== Tetraspanin (Tsp66E), Drosophila melanogaster [Q9V3E5] ==

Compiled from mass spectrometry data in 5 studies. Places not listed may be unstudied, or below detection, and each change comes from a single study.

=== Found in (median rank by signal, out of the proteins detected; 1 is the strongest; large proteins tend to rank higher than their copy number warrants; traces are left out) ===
- head; #2000 of 5300 (3 studies, 1100 to 3000)
- prepupa; #4600 of 6900 (1 study)

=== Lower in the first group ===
- salm knockdown vs wild type — indirect flight muscles of adult Drosophila melanogaster — 2.8× (n=2)